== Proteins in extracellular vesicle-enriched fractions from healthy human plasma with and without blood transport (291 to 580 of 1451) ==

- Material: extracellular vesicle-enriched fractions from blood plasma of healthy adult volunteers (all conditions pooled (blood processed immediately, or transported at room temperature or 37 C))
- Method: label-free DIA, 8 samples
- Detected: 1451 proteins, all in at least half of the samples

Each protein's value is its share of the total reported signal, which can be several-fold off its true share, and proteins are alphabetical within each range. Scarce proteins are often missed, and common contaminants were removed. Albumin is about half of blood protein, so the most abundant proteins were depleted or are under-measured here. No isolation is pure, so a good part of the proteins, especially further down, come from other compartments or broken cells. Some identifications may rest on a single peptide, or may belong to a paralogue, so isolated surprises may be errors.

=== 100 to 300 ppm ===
- Aggrecan core protein (ACAN)
- Actin, alpha skeletal muscle (ACTA1)
- Delta-aminolevulinic acid dehydratase (ALAD)
- Fructose-bisphosphate aldolase C (ALDOC)
- Annexin A3 (ANXA3)
- Apolipoprotein C-I (APOC1)
- ADP-ribosylation factor 3 (ARF3/ARF1)
- Actin-related protein 2/3 complex subunit 1B (ARPC1B)
- Actin-related protein 2/3 complex subunit 3 (ARPC3)
- Actin-related protein 2/3 complex subunit 5 (ARPC5)
- Sarcoplasmic/endoplasmic reticulum calcium ATPase 3 (ATP2A3)
- Flavin reductase (NADPH) (BLVRB)
- Complement C5 (C5)
- C5a anaphylatoxin chemotactic receptor 1 (C5AR1)
- F-actin-capping protein subunit beta (CAPZB)
- Cell division control protein 42 homolog (CDC42)
- Clathrin heavy chain 1 (CLTC)
- CKLF-like MARVEL transmembrane domain-containing protein 6 (CMTM6)
- Collagen alpha-2(VI) chain (COL6A2)
- Coronin-1C (CORO1C)
- Citrate synthase, mitochondrial (CS)
- Src substrate cortactin (CTTN)
- EH domain-containing protein 3 (EHD3)
- Ezrin (EZR)
- Fatty acid-binding protein 5 (FABP5)
- Neutral alpha-glucosidase AB (GANAB)
- Guanine nucleotide-binding protein G(q) subunit alpha (GNAQ)
- Guanine nucleotide-binding protein G(I)/G(S)/G(T) subunit beta-1 (GNB1)
- Glucose-6-phosphate isomerase (GPI)
- Heat shock cognate 71 kDa protein (HSPA8)
- Heat shock protein beta-1 (HSPB1)
- 10 kDa heat shock protein, mitochondrial (HSPE1)
- Intercellular adhesion molecule 3 (ICAM3)
- Immunoglobulin heavy variable 2-70D (IGHV2-70D)
- Immunoglobulin heavy variable 4-28 (IGHV4-28)
- Immunoglobulin lambda variable 10-54 (IGLV10-54)
- Immunoglobulin lambda variable 5-45 (IGLV5-45)
- Integrin alpha-4 (ITGA4)
- Lysozyme C (LYZ)
- Protein disulfide-isomerase (P4HB)
- Protein disulfide-isomerase A6 (PDIA6)
- Proteolipid protein 2 (PLP2)
- Peptidyl-prolyl cis-trans isomerase F, mitochondrial (PPIF)
- Peroxiredoxin-1 (PRDX1)
- Proteasome subunit alpha type-4 (PSMA4)
- Receptor-type tyrosine-protein phosphatase eta (PTPRJ)
- Ras-related C3 botulinum toxin substrate 1 (RAC1)
- Ras-related protein Ral-B (RALB)
- Radixin (RDX)
- Ribonuclease inhibitor (RNH1)
- Protein S100-A8 (S100A8)
- Leukocyte elastase inhibitor (SERPINB1)
- Solute carrier family 2, facilitated glucose transporter member 3 (SLC2A3)
- Syntaxin-11 (STX11)
- Transaldolase (TALDO1)
- Thromboxane-A synthase (TBXAS1)
- Thrombospondin-4 (THBS4)
- Tubulin beta-4B chain (TUBB4B)
- Vasodilator-stimulated phosphoprotein (VASP)
- Actin-binding protein WASF2 (WASF2)

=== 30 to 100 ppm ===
- Phosphatidylserine lipase ABHD16A (ABHD16A)
- Abl interactor 1 (ABI1)
- ATP-citrate synthase (ACLY)
- Low molecular weight phosphotyrosine protein phosphatase (ACP1)
- Actin, cytoplasmic 2 (ACTG1)
- Alpha-actinin-4 (ACTN4)
- A disintegrin and metalloproteinase with thrombospondin motifs 13 (ADAMTS13)
- Alpha-adducin (ADD1)
- Beta-adducin (ADD2)
- Afadin (AFDN)
- Angiotensinogen (AGT)
- Neuroblast differentiation-associated protein AHNAK (AHNAK)
- Adenylate kinase isoenzyme 1 (AK1)
- AMP deaminase 2 (AMPD2)
- Aminopeptidase N (ANPEP)
- Annexin A11 (ANXA11)
- Annexin A2 (ANXA2)
- Annexin A7 (ANXA7)
- Serum amyloid P-component (APCS)
- Amyloid beta precursor like protein 1 (APLP1)
- Apolipoprotein C-III (APOC3)
- Apolipoprotein C-IV (APOC4)
- RNA helicase aquarius (AQR)
- Rho GTPase-activating protein 18 (ARHGAP18)
- Sodium/potassium-transporting ATPase subunit alpha-1 (ATP1A1)
- Plasma membrane calcium-transporting ATPase 4 (ATP2B4)
- ATP synthase F(1) complex subunit gamma, mitochondrial (ATP5F1C)
- ATP synthase peripheral stalk subunit OSCP, mitochondrial (ATP5PO)
- BAR/IMD domain-containing adapter protein 2 (BAIAP2)
- Basal cell adhesion molecule (BCAM)
- B-cell receptor-associated protein 31 (BCAP31)
- Biglycan (BGN)
- Transmembrane protein C16orf54 (C16orf54)
- Complement C1s subcomponent (C1S)
- Complement C4-A (C4A)
- Complement C4-B (C4B)
- Complement component C8 beta chain (C8B)
- Carbonic anhydrase 4 (CA4)
- Calcium-binding protein 39 (CAB39)
- Calmodulin-1 (CALM1/CALM2/CALM3)
- Cathelicidin antimicrobial peptide (CAMP)
- F-actin-capping protein subunit alpha-1 (CAPZA1)
- F-actin-capping protein subunit alpha-2 (CAPZA2)
- T-complex protein 1 subunit beta (CCT2)
- T-complex protein 1 subunit gamma (CCT3)
- T-complex protein 1 subunit eta (CCT7)
- T-complex protein 1 subunit theta (CCT8)
- CD151 antigen (CD151)
- T-cell surface glycoprotein CD3 epsilon chain (CD3E)
- CD44 antigen (CD44)
- CD48 antigen (CD48)
- Complement decay-accelerating factor (CD55)
- CD59 glycoprotein (CD59)
- CD81 antigen (CD81)
- SLAM family member 5 (CD84)
- Cadherin-1 (CDH1)
- Complement factor B (CFB)
- Complement factor H-related protein 1 (CFHR1)
- Charged multivesicular body protein 1b (CHMP1B)
- Charged multivesicular body protein 2a (CHMP2A)
- Charged multivesicular body protein 4b (CHMP4B)
- Charged multivesicular body protein 6 (CHMP6)
- Calcium and integrin-binding protein 1 (CIB1)
- Claudin-3 (CLDN3)
- Claudin-5 (CLDN5)
- Chloride intracellular channel protein 4 (CLIC4)
- CKLF-like MARVEL transmembrane domain-containing protein 5 (CMTM5)
- Cytosolic non-specific dipeptidase (CNDP2)
- Calponin-2 (CNN2)
- Metal transporter CNNM4 (CNNM4/CNNM2)
- Collagen alpha-2(I) chain (COL1A2)
- Collagen alpha-1(III) chain (COL3A1)
- Coronin-1B (CORO1B)
- Ceruloplasmin (CP)
- Cartilage acidic protein 1 (CRTAC1)
- Cathepsin D (CTSD)
- Cytochrome c (CYCS)
- Dolichyl-diphosphooligosaccharide--protein glycosyltransferase 48 kDa subunit (DDOST)
- Protein diaphanous homolog 1 (DIAPH1)
- Dynamin-1-like protein (DNM1L)
- Dihydropyrimidinase-related protein 2 (DPYSL2)
- Ephrin-B1 (EFNB1)
- Eukaryotic translation initiation factor 3 subunit J (EIF3J)
- Endonuclease domain-containing 1 protein (ENDOD1)
- Endothelial cell-selective adhesion molecule (ESAM)
- Prothrombin (F2)
- Low affinity immunoglobulin gamma Fc region receptor II-a (FCGR2A/FCGR2C)
- Ficolin-2 (FCN2)
- Four and a half LIM domains protein 1 (FHL1)
- Filamin-C (FLNC)
- Glucose-6-phosphate 1-dehydrogenase (G6PD)
- Rab GDP dissociation inhibitor beta (GDI2)
- Glia maturation factor gamma (GMFG)
- Guanine nucleotide-binding protein G(i) subunit alpha-3 (GNAI3)
- Guanine nucleotide-binding protein G(s) subunit alpha isoforms XLas (GNAS)
- Guanine nucleotide-binding protein G(z) subunit alpha (GNAZ)
- Glycerol-3-phosphate dehydrogenase, mitochondrial (GPD2)
- Phosphatidylinositol-glycan-specific phospholipase D (GPLD1)
- Growth factor receptor-bound protein 2 (GRB2)
- Glutathione S-transferase P (GSTP1)
- Trifunctional enzyme subunit beta, mitochondrial (HADHB)
- HLA class II histocompatibility antigen, DRB1 beta chain (HLA-DRB1)
- Hypoxanthine-guanine phosphoribosyltransferase (HPRT1)
- Heparanase (HPSE)
- Hemopexin (HPX)
- Heat shock 70 kDa protein 1A (HSPA1A/HSPA1B)
- Basement membrane-specific heparan sulfate proteoglycan core protein (HSPG2)
- Interferon-induced transmembrane protein 1 (IFITM1/IFITM3/IFITM2)
- Immunoglobulin heavy constant gamma 4 (IGHG4)
- Immunoglobulin heavy variable 1-69 (IGHV1-69)
- Probable non-functional immunoglobulin heavy variable 3-38-3 (IGHV3-38-3)
- Immunoglobulin kappa variable 2-30 (IGKV2-30)
- Immunoglobulin lambda variable 3-21 (IGLV3-21)
- Immunoglobulin lambda variable 7-43 (IGLV7-43)
- Immunoglobulin superfamily member 8 (IGSF8)
- Pro-interleukin-16 (IL16)
- Scaffold protein ILK (ILK)
- Integrin alpha-2 (ITGA2)
- Integrin alpha-5 (ITGA5)
- Integrin beta-2 (ITGB2)
- Kinesin-like protein KIF2A (KIF2A)
- GTPase KRas (KRAS)
- LIM and SH3 domain protein 1 (LASP1)
- Plastin-2 (LCP1)
- Galectin-related protein (LGALSL)
- Leukocyte-specific transcript 1 protein (LST1)
- Lactotransferrin (LTF)
- Tyrosine-protein kinase Lyn (LYN)
- Amine oxidase [flavin-containing] B (MAOB)
- Mitogen-activated protein kinase 1 (MAPK1)
- Microtubule-associated protein RP/EB family member 1 (MAPRE1)
- Myristoylated alanine-rich C-kinase substrate (MARCKS)
- Mannan-binding lectin serine protease 2 (MASP2)
- Malate dehydrogenase, cytoplasmic (MDH1)
- Malate dehydrogenase, mitochondrial (MDH2)
- NAD-dependent malic enzyme, mitochondrial (ME2)
- Malectin (MLEC)
- B-lymphocyte antigen CD20 (MS4A1)
- Cytochrome c oxidase subunit 2 (MT-CO2)
- Mucin-16 (MUC16)
- Myeloid-associated differentiation marker (MYADM)
- Myc target protein 1 (MYCT1)
- Myosin light chain 6B (MYL6B)
- Myosin light chain kinase, smooth muscle (MYLK)
- Nucleosome assembly protein 1-like 1 (NAP1L1)
- Alpha-soluble NSF attachment protein (NAPA)
- Nicotinate phosphoribosyltransferase (NAPRT)
- Cytoplasmic protein NCK2 (NCK2)
- Nexilin (NEXN)
- Na(+)/H(+) exchange regulatory cofactor NHE-RF2 (NHERF2)
- NAD(P) transhydrogenase, mitochondrial (NNT)
- Neurogranin (NRGN)
- 5'-nucleotidase (NT5E)
- P2X purinoceptor 1 (P2RX1)
- Parkinson disease protein 7 (PARK7)
- Phosphatidylethanolamine-binding protein 1 (PEBP1)
- ATP-dependent 6-phosphofructokinase, platelet type (PFKP)
- Phosphoglucomutase-1 (PGM1)
- Prohibitin 1 (PHB1)
- Prohibitin-2 (PHB2)
- Phosphatidylinositol 5-phosphate 4-kinase type-2 alpha (PIP4K2A)
- Phospholipid transfer protein (PLTP)
- Purine nucleoside phosphorylase (PNP)
- Thioredoxin-dependent peroxide reductase, mitochondrial (PRDX3)
- Peroxiredoxin-5, mitochondrial (PRDX5)
- cAMP-dependent protein kinase type I-alpha regulatory subunit (PRKAR1A)
- Proteasome subunit alpha type-6 (PSMA6)
- Proteasome subunit alpha type-7 (PSMA7)
- Proteasome activator complex subunit 1 (PSME1)
- Glycogen phosphorylase, brain form (PYGB)
- Ras-related protein Rab-10 (RAB10)
- Ras-related protein Rab-11B (RAB11B)
- Ras-related protein Rab-14 (RAB14)
- Ras-related protein Rab-1B (RAB1B)
- Ras-related protein Rab-5B (RAB5B)
- Ras-related protein Rab-5C (RAB5C)
- Ras-related protein Rab-6B (RAB6B)
- Ras-related protein Rab-8A (RAB8A)
- Ras-related C3 botulinum toxin substrate 2 (RAC2)
- GTP-binding nuclear protein Ran (RAN)
- Ras-related protein Rap-2b (RAP2B)
- Resistin (RETN)
- Rho-related GTP-binding protein RhoG (RHOG)
- Ras-related protein R-Ras (RRAS)
- Reticulon-3 (RTN3)
- Protein S100-A9 (S100A9)
- Serum amyloid A-4 protein (SAA4)
- Phosphatidylinositol-3-phosphatase SAC1 (SACM1L)
- Small COPII coat GTPase SAR1A (SAR1A)
- Signal peptidase complex catalytic subunit SEC11A (SEC11A)
- Selenoprotein P (SELENOP)
- Septin-2 (SEPTIN2)
- Septin-7 (SEPTIN7)
- Alpha-2-antiplasmin (SERPINF2)
- Pulmonary surfactant-associated protein D (SFTPD)
- Adapter SH3BGRL (SH3BGRL)
- SH3 domain-binding glutamic acid-rich-like protein 2 (SH3BGRL2)
- Sex hormone-binding globulin (SHBG)
- Signaling threshold-regulating transmembrane adapter 1 (SIT1)
- Solute carrier family 25 member 3 (SLC25A3)
- ADP/ATP translocase 2 (SLC25A5)
- Equilibrative nucleoside transporter 1 (SLC29A1)
- Choline transporter-like protein 1 (SLC44A1)
- Small integral membrane protein 1 (SMIM1)
- Synaptosomal-associated protein 23 (SNAP23)
- Sorting nexin-3 (SNX3)
- Superoxide dismutase [Mn], mitochondrial (SOD2)
- SPARC (SPARC)
- Metalloreductase STEAP3 (STEAP3)
- Stromal interaction molecule 1 (STIM1)
- Stress-induced-phosphoprotein 1 (STIP1)
- Syntaxin-4 (STX4)
- Syntaxin-7 (STX7)
- Syntaxin-binding protein 3 (STXBP3)
- Thymosin beta-4 (TMSB4X)
- Thioredoxin-related transmembrane protein 1 (TMX1)
- Triosephosphate isomerase (TPI1)
- Trem-like transcript 1 protein (TREML1)
- Tumor susceptibility gene 101 protein (TSG101)
- Tetraspanin-14 (TSPAN14)
- Tetraspanin-9 (TSPAN9)
- Transthyretin (TTR)
- Tubulin beta chain (TUBB)
- Thymidine phosphorylase (TYMP)
- UTP--glucose-1-phosphate uridylyltransferase (UGP2)
- Non-selective voltage-gated ion channel VDAC1 (VDAC1)
- Non-selective voltage-gated ion channel VDAC2 (VDAC2)
- Actin nucleation-promoting factor WAS (WAS)
- 14-3-3 protein beta/alpha (YWHAB)
- 14-3-3 protein theta (YWHAQ)